Title: Pseudomonas phage phiKZ Q8SDF0 PHIKZ012

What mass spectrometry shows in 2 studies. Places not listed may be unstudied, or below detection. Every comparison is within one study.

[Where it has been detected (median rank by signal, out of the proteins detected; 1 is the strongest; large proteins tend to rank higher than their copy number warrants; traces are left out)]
cultured cells (Pseudomonas aeruginosa with Pseudomonas phage phiKZ) [rank 1400 of 2700 (1 study)]

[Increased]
Pseudomonas aeruginosa cells grown in culture | phiKZ infection (5 min) vs uninfected, without Juk | 4.5x (n=3)

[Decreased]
Pseudomonas aeruginosa cells grown in culture | Juk-expressing vs Juk-lacking cells, both infected with phiKZ for 5 min | 2.3x (n=3)